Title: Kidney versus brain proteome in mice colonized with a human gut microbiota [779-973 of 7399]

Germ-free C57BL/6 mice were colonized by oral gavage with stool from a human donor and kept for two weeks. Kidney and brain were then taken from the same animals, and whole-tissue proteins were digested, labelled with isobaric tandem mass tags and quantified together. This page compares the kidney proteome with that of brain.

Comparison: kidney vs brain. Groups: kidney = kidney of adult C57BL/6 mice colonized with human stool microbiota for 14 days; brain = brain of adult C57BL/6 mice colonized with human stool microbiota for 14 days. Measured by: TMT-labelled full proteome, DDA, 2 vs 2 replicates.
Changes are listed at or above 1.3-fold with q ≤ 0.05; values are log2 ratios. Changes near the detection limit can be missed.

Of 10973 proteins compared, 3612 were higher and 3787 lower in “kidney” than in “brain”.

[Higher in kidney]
Peroxisomal multifunctional enzyme type 2 (Hsd17b4) [P51660]: +2.1, q=0.0001; Mitochondrial calcium uniporter regulator 1 (Mcur1) [Q9CXD6]: +2.1, q=3e-05; Y-box-binding protein 1 (Ybx1) [P62960]: +2.1, q=3e-05; PRKC apoptosis WT1 regulator protein (Pawr) [Q925B0]: +2.1, q=3e-05; Acyl-coenzyme A synthetase ACSM1, mitochondrial (Acsm1) [Q91VA0]: +2.1, q=0.0008; Aminoacylase-1 (Acy1) [Q99JW2]: +2.1, q=3e-05; Solute carrier family 12 member 7 (Slc12a7) [Q9WVL3]: +2.1, q=3e-05; Hemoglobin subunit alpha (Hba) [P01942]: +2.1, q=3e-05; Myosin XVB (Myo15b) [I7HPW8]: +2.1, q=3e-05; Collagen alpha-2(V) chain (Col5a2) [Q3U962]: +2.1, q=3e-05; Transcription factor CP2-like protein 1 (Tfcp2l1) [Q3UNW5]: +2.1, q=3e-05; Secernin-2 (Scrn2) [Q8VCA8]: +2.1, q=3e-05; Paxillin (Pxn) [Q8VI36]: +2.1, q=3e-05; Mitochondrial amidoxime reducing component 2 (Mtarc2) [Q922Q1]: +2.1, q=4e-05; Large neutral amino acids transporter small subunit 4 (Slc43a2) [Q8CGA3]: +2.1, q=3e-05; Ferric-chelate reductase 1 (FRRS1) [Q8K385]: +2.1, q=3e-05; Prostaglandin E synthase (Ptges) [Q9JM51]: +2.1, q=3e-05; Beta-globin (Hbb-bs) [A8DUK4]: +2.1, q=3e-05; Engulfment and cell motility protein 3 (Elmo3) [Q8BYZ7]: +2.1, q=3e-05; b(0,+)-type amino acid transporter 1 (Slc7a9) [Q9QXA6]: +2.1, q=3e-05; Kunitz-type protease inhibitor 1 (Spint1) [Q9R097]: +2.1, q=4e-05; Argininosuccinate synthase (Ass1) [P16460]: +2.1, q=0.001; Transmembrane protein 267 (Tmem267) [Q8VDR5]: +2.1, q=3e-05; Very long-chain specific acyl-CoA dehydrogenase, mitochondrial (Acadvl) [P50544]: +2.1, q=4e-05; Peroxiredoxin-5, mitochondrial (Prdx5) [P99029]: +2.1, q=3e-05; Col4a5 protein (Col4a5) [Q63ZW6]: +2.0, q=0.0001; Ig lambda-2 chain C region (Iglc2) [P01844]: +2.0, q=6e-05; Cytochrome c oxidase subunit 7A1, mitochondrial (Cox7a1) [P56392]: +2.0, q=3e-05; Beta-1,4-galactosyltransferase 1 (B4galt1) [P15535]: +2.0, q=3e-05.
Plastin-1 (Pls1) [Q3V0K9]: +2.0, q=3e-05; Fibrillin-1 (Fbn1) [Q61554]: +2.0, q=0.0001; Rho GTPase-activating protein 18 (Arhgap18) [Q8K0Q5]: +2.0, q=3e-05; Carboxylesterase 1D (Ces1d) [Q8VCT4]: +2.0, q=0.0005; Homogentisate 1,2-dioxygenase (Hgd) [O09173]: +2.0, q=0.0002; Inter alpha-trypsin inhibitor, heavy chain 4 (Itih4) [A6X935]: +2.0, q=8e-05; Dimethylaniline monooxygenase [N-oxide-forming] 4 (Fmo4) [Q8VHG0]: +2.0, q=3e-05; Mitochondrial brown fat uncoupling protein 1 (Ucp1) [P12242]: +2.0, q=0.003; Hepatocyte nuclear factor 1-alpha (Hnf1a) [P22361]: +2.0, q=3e-05; Adenosine 5'-monophosphoramidase HINT2 (Hint2) [Q9D0S9]: +2.0, q=3e-05; Acetoacetyl-CoA synthetase (Aacs) [Q9D2R0]: +2.0, q=3e-05; Macrophage-capping protein (Capg) [P24452]: +2.0, q=3e-05; Lanosterol 14-alpha demethylase (Cyp51a1) [Q8K0C4]: +2.0, q=4e-05; Trichoplein keratin filament-binding protein (Tchp) [Q3TVW5]: +2.0, q=4e-05; Cordon-bleu protein-like 1 (Cobll1) [Q3UMF0]: +2.0, q=3e-05; Apolipoprotein A-II (Apoa2) [P09813]: +2.0, q=7e-05; Alpha-2B adrenergic receptor (Adra2b) [P30545]: +2.0, q=3e-05; Keratin, type I cytoskeletal 19 (Krt19) [P19001]: +2.0, q=3e-05; PDZ and LIM domain protein 2 (Pdlim2) [Q8R1G6]: +2.0, q=3e-05; Unconventional myosin-Vb (Myo5b) [P21271]: +2.0, q=3e-05; Lysyl oxidase homolog 2 (Loxl2) [P58022]: +2.0, q=5e-05; Hydroxymethylglutaryl-CoA lyase, mitochondrial (Hmgcl) [P38060]: +2.0, q=6e-05; Peroxisomal membrane protein 11C (Pex11g) [Q6P6M5]: +2.0, q=0.0002; Glutathione peroxidase 1 (Gpx1) [P11352]: +2.0, q=0.0002; Neuronal PAS domain-containing protein 1 (Npas1) [P97459]: +2.0, q=3e-05; Omega-amidase NIT2 (Nit2) [Q9JHW2]: +2.0, q=8e-05; Galactose mutarotase (Galm) [Q8K157]: +2.0, q=6e-05; Dihydrofolate reductase (Dhfr) [P00375]: +2.0, q=4e-05; Enoyl-CoA hydratase domain-containing protein 3, mitochondrial (Echdc3) [Q9D7J9]: +2.0, q=0.0002.
Retinoid-inducible serine carboxypeptidase (Scpep1) [Q920A5]: +2.0, q=4e-05; Peroxisomal membrane protein 11A (Pex11a) [Q9Z211]: +2.0, q=0.0002; Zinc finger protein 462 (Znf462) [B1AWL2]: +2.0, q=4e-05; Collagen alpha-1(VI) chain (Col6a1) [Q04857]: +2.0, q=3e-05; ATP-binding cassette sub-family C member 2 (Abcc2) [Q8VI47]: +2.0, q=7e-05; Glutathione S-transferase theta-3 (Gstt3) [Q99L20]: +2.0, q=6e-05; Isochorismatase domain-containing protein 2A (Isoc2a) [P85094]: +2.0, q=3e-05; Lipoamide acyltransferase component of branched-chain alpha-keto acid dehydrogenase complex, mitochondrial (Dbt) [P53395]: +2.0, q=3e-05; Myosin-8 (Myh8) [P13542]: +2.0, q=3e-05; Glutathione S-transferase A1 (Gsta1) [P13745]: +2.0, q=3e-05; Acyloxyacyl hydrolase (Aoah) [O35298]: +2.0, q=3e-05; HMW kininogen-II (Kng2) [Q6S9I3]: +2.0, q=5e-05; Epidermal growth factor receptor kinase substrate 8-like protein 2 (Eps8l2) [Q99K30]: +2.0, q=3e-05; Coagulation factor IX (F9) [P16294]: +2.0, q=4e-05; Acylamino-acid-releasing enzyme (Apeh) [Q8R146]: +2.0, q=3e-05; Ribonuclease H1 (Rnaseh1) [O70338]: +2.0, q=9e-05; Polypeptide N-acetylgalactosaminyltransferase 3 (Galnt3) [P70419]: +2.0, q=3e-05; SH3 domain and tetratricopeptide repeats 1 (Sh3tc1) [G3X9F6]: +2.0, q=3e-05; Filamin-B (Flnb) [Q80X90]: +1.9, q=3e-05; Transmembrane protein 139 (Tmem139) [E9PX92]: +1.9, q=0.0002; Immunoglobulin kappa chain variable 8-30 (Igkv8-30) [A0A140T8M3]: +1.9, q=6e-05; Glutaryl-CoA dehydrogenase, mitochondrial (Gcdh) [Q60759]: +1.9, q=9e-05; Carnitine O-palmitoyltransferase 2, mitochondrial (Cpt2) [P52825]: +1.9, q=5e-05; Expressed sequence AI182371 (AI182371) [A2AS37]: +1.9, q=0.0004; Ras GTPase-activating-like protein IQGAP1 (Iqgap1) [Q9JKF1]: +1.9, q=3e-05; Peroxisomal membrane protein 2 (Pxmp2) [P42925]: +1.9, q=0.0001; Carboxypeptidase B2 (Cpb2) [Q9JHH6]: +1.9, q=5e-05; Resistin-like alpha (Retnla) [Q9EP95]: +1.9, q=7e-05; Peroxynitrite isomerase THAP4 (Thap4) [Q6P3Z3]: +1.9, q=4e-05.
3-ketoacyl-CoA thiolase B, peroxisomal (Acaa1b) [Q8VCH0]: +1.9, q=0.0008; H-2 class II histocompatibility antigen, A-U beta chain (P06344): +1.9, q=5e-05; Pleckstrin homology-like domain family A member 2 (Phlda2) [O08969]: +1.9, q=0.0002; Carboxylesterase 1C (Ces1c) [P23953]: +1.9, q=8e-05; Four and a half LIM domains protein 3 (Fhl3) [Q9R059]: +1.9, q=3e-05; Short-chain dehydrogenase/reductase 3 (Dhrs3) [O88876]: +1.9, q=4e-05; SH2 domain-containing protein 4A (Sh2d4a) [Q9D7V1]: +1.9, q=3e-05; Cytosol aminopeptidase (Lap3) [Q9CPY7]: +1.9, q=6e-05; Protein NDRG1 (Ndrg1) [Q62433]: +1.9, q=3e-05; Calponin-2 (Cnn2) [Q08093]: +1.9, q=6e-05.

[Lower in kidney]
Protocadherin 9 (Pcdh9) [F8VPK8]: -2.6, q=3e-05; Receptor expression-enhancing protein 2 (Reep2) [Q8VCD6]: -2.6, q=5e-05; Endophilin-B2 (Sh3glb2) [Q8R3V5]: -2.6, q=3e-05; Synaptotagmin-5 (Syt5) [Q9R0N5]: -2.6, q=3e-05; Disintegrin and metalloproteinase domain-containing protein 22 (Adam22) [Q9R1V6]: -2.6, q=3e-05; Calcium/calmodulin-dependent protein kinase II inhibitor 2 (Camk2n2) [Q78WH7]: -2.5, q=3e-05; Small G protein signaling modulator 1 (Sgsm1) [Q8BPQ7]: -2.5, q=3e-05; Inositol-trisphosphate 3-kinase A (Itpka) [Q8R071]: -2.5, q=3e-05; ArfGAP with dual PH domains 1 (Adap1) [E9PY16]: -2.5, q=3e-05; Ankyrin repeat domain-containing protein 24 (Ankrd24) [Q80VM7]: -2.5, q=3e-05; 14-3-3 protein eta (Ywhah) [P68510]: -2.5, q=3e-05; Solute carrier family 13 (sodium/sulfate symporters), member 4 (Slc13a4) [Q8BZ82]: -2.5, q=4e-05; BTB/POZ domain-containing protein KCTD16 (Kctd16) [Q5DTY9]: -2.5, q=3e-05; Oligodendrocyte-myelin glycoprotein (Omg) [Q63912]: -2.5, q=3e-05; Ankyrin repeat domain 34A (Ankrd34a) [B2RW11]: -2.5, q=3e-05; Activin receptor type-1C (Acvr1c) [Q8K348]: -2.5, q=3e-05; Neurexin-1 (Nrxn1) [Q9CS84]: -2.5, q=3e-05; Auxilin (Dnajc6) [Q80TZ3]: -2.5, q=3e-05; V-type proton ATPase 116 kDa subunit a 1 (Atp6v0a1) [Q9Z1G4]: -2.5, q=3e-05; Muscular LMNA-interacting protein (Mlip) [Q5FW52]: -2.5, q=3e-05; Copine-4 (Cpne4) [Q8BLR2]: -2.5, q=3e-05; Potassium channel subfamily K member 4 (Kcnk4) [O88454]: -2.5, q=0.0004; Drebrin (Dbn1) [Q9QXS6]: -2.5, q=3e-05; Parvalbumin alpha (Pvalb) [P32848]: -2.5, q=3e-05; Pro-neuregulin-3, membrane-bound isoform (Nrg3) [O35181]: -2.5, q=7e-05; Glycerophosphoinositol inositolphosphodiesterase GDPD2 (Gdpd2) [Q9ESM6]: -2.5, q=3e-05.
BTB/POZ domain-containing protein 8 (Btbd8) [D3YUB6]: -2.5, q=3e-05; Disks large homolog 2 (Dlg2) [Q91XM9]: -2.5, q=3e-05; Tubulin beta-2A chain (Tubb2a) [Q7TMM9]: -2.5, q=3e-05; cAMP-dependent protein kinase type I-beta regulatory subunit (Prkar1b) [P12849]: -2.5, q=3e-05; Voltage-dependent P/Q-type calcium channel subunit alpha-1A (Cacna1a) [P97445]: -2.5, q=3e-05; Protein EVI2A (Evi2a) [P20934]: -2.5, q=4e-05; Adenylyl cyclase-associated protein 2 (Cap2) [Q9CYT6]: -2.5, q=3e-05; Failed axon connections homolog (Faxc) [Q3UMF9]: -2.5, q=3e-05; Guanine nucleotide-binding protein G(olf) subunit alpha (Gnal) [Q8CGK7]: -2.5, q=4e-05; Dihydropyrimidinase-related protein 3 (Dpysl3) [Q62188]: -2.5, q=3e-05; Endophilin-A3 (Sh3gl3) [Q62421]: -2.5, q=3e-05; Solute carrier organic anion transporter family member 1C1 (Slco1c1) [Q9ERB5]: -2.5, q=3e-05; Adhesion G protein-coupled receptor A1 (Adgra1) [Q8C4G9]: -2.5, q=3e-05; E3 ubiquitin-protein ligase TRIM9 (Trim9) [Q8C7M3]: -2.5, q=3e-05; Disks large homolog 4 (Dlg4) [Q62108]: -2.5, q=3e-05; Clavesin-2 (Clvs2) [Q8BG92]: -2.5, q=0.0005; Rho GTPase-activating protein 44 (Arhgap44) [Q5SSM3]: -2.5, q=3e-05; Nucleosome assembly protein 1-like 5 (Nap1l5) [Q9JJF0]: -2.5, q=3e-05; Carboxypeptidase E (Cpe) [Q00493]: -2.5, q=3e-05; Peptidyl-prolyl cis-trans isomerase FKBP1B (Fkbp1b) [Q9Z2I2]: -2.5, q=3e-05; Secretogranin-1 (Chgb) [P16014]: -2.5, q=4e-05; Heat shock 70 kDa protein 12A (Hspa12a) [Q8K0U4]: -2.5, q=3e-05; Neuroserpin (Serpini1) [O35684]: -2.4, q=4e-05; Actin-related protein 3B (Actr3b) [Q641P0]: -2.4, q=3e-05; Mitochondrial glutamate carrier 2 (Slc25a18) [Q9DB41]: -2.4, q=3e-05; Neuropilin and tolloid-like protein 1 (Neto1) [Q8R4I7]: -2.4, q=3e-05.
Glutamate receptor ionotropic, delta-2 (Grid2) [Q61625]: -2.4, q=3e-05; WAS/WASL-interacting protein family member 3 (Wipf3) [P0C7L0]: -2.4, q=3e-05; Protein phosphatase 1 regulatory subunit 1B (Ppp1r1b) [Q60829]: -2.4, q=4e-05; H(+)/Cl(-) exchange transporter 6 (Clcn6) [O35454]: -2.4, q=3e-05; Synaptojanin-1 (Synj1) [Q8CHC4]: -2.4, q=3e-05; Sodium/hydrogen exchanger 7 (Slc9a7) [Q8BLV3]: -2.4, q=3e-05; Calcium-transporting ATPase (Atp2b3) [Q0VF55]: -2.4, q=3e-05; Prosaposin receptor GPR37 (Gpr37) [Q9QY42]: -2.4, q=3e-05; Zinc transporter ZIP12 (Slc39a12) [Q5FWH7]: -2.4, q=6e-05; Calcium/calmodulin-dependent protein kinase type 1D (Camk1d) [Q8BW96]: -2.4, q=3e-05; AP2-associated protein kinase 1 (Aak1) [Q3UHJ0]: -2.4, q=3e-05; Synaptic vesicle 2-related protein (Svop) [Q8BFT9]: -2.4, q=3e-05; Protein phosphatase 1 regulatory subunit 3G (Ppp1r3g) [Q9CW07]: -2.4, q=3e-05; Guanine nucleotide-binding protein G(I)/G(S)/G(T) subunit beta-1 (Gnb1) [P62874]: -2.4, q=3e-05; MAGUK p55 subfamily member 3 (Mpp3) [O88910]: -2.4, q=3e-05; Actin-binding LIM protein 2 (Ablim2) [Q8BL65]: -2.4, q=3e-05; GTPase-activating Rap/Ran-GAP domain-like protein 3 (Garnl3) [Q3V0G7]: -2.4, q=3e-05; Syndecan-3 (Sdc3) [Q64519]: -2.4, q=3e-05; Sodium- and chloride-dependent glycine transporter 2 (Slc6a5) [Q761V0]: -2.4, q=4e-05; Voltage-dependent calcium channel subunit alpha-2/delta-1 (Cacna2d1) [O08532]: -2.4, q=3e-05; Homer protein homolog 3 (Homer3) [Q99JP6]: -2.4, q=3e-05; C-type lectin domain family 2 member L (Clec2l) [P0C7M9]: -2.4, q=3e-05; Docking protein 6 (Dok6) [Q2MHE5]: -2.4, q=3e-05; Calcium/calmodulin-dependent protein kinase kinase 1 (Camkk1) [Q8VBY2]: -2.4, q=3e-05; Potassium/sodium hyperpolarization-activated cyclic nucleotide-gated channel 1 (Hcn1) [O88704]: -2.4, q=3e-05; G-protein coupled receptor family C group 5 member B (Gprc5b) [Q923Z0]: -2.4, q=3e-05.
Large neutral amino acids transporter small subunit 1 (Slc7a5) [Q9Z127]: -2.4, q=3e-05; CREB3 regulatory factor (Crebrf) [Q8CDG5]: -2.4, q=3e-05; Caytaxin (Atcay) [Q8BHE3]: -2.4, q=3e-05; RNA binding protein fox-1 homolog 2 (Rbfox2) [Q8BP71]: -2.4, q=3e-05; Novel acetylcholine receptor chaperone (Tmem35a) [Q9D328]: -2.4, q=3e-05; Diacylglycerol kinase epsilon (Dgke) [Q9R1C6]: -2.4, q=3e-05; Glutamate receptor ionotropic, NMDA 1 (Grin1) [P35438]: -2.4, q=3e-05; Adhesion G protein-coupled receptor E1 (Adgre1) [Q61549]: -2.4, q=3e-05; Leucine-rich repeat LGI family member 2 (Lgi2) [Q8K4Z0]: -2.4, q=3e-05; Double C2-like domain-containing protein alpha (Doc2a) [Q7TNF0]: -2.4, q=3e-05; Ubiquitin carboxyl-terminal hydrolase 11 (Usp11) [Q99K46]: -2.4, q=3e-05; Huntingtin-associated protein 1 (Hap1) [O35668]: -2.4, q=4e-05; Metabotropic glutamate receptor 5 (Grm5) [Q3UVX5]: -2.4, q=3e-05; Neuronal membrane glycoprotein M6-a (Gpm6a) [P35802]: -2.4, q=3e-05; Gamma-aminobutyric acid receptor subunit alpha-2 (Gabra2) [P26048]: -2.4, q=3e-05; Aggrecan core protein (Acan) [Q61282]: -2.4, q=3e-05; Rho guanine nucleotide exchange factor 33 (Arhgef33) [Q8BW86]: -2.4, q=3e-05; TNF receptor-associated factor 3 (Traf3) [Q60803]: -2.4, q=3e-05; Serine/threonine-protein kinase PAK 1 (Pak1) [O88643]: -2.4, q=3e-05; Neurosecretory protein VGF (Vgf) [Q0VGU4]: -2.4, q=3e-05.